Title: C5H14ORF169 (Bifunctional lysine-specific demethylase and histidyl-hydroxylase), Gallus gallus

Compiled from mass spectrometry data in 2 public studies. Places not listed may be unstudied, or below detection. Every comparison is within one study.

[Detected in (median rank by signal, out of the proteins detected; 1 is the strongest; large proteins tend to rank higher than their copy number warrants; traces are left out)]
  chondrogenic micromass culture  no. 1800 of 5900 (1 study)

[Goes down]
  day 15 vs day 1 of chondrogenic culture, in chondrogenic micromass cultures from chicken embryonic limb bud chondroprogenitor cells: 3.8-fold (n=3)
  day 6 vs day 1 of chondrogenic culture, in chondrogenic micromass cultures from chicken embryonic limb bud chondroprogenitor cells: 2.5-fold (n=3)

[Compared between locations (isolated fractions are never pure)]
  migrasomes (collagen) vs cell body, in Gallus gallus embryo cells: 2.4-fold lower (n=3)
  migrasomes (trypsin) vs cell body, in Gallus gallus embryo cells: 2.5-fold lower (n=2)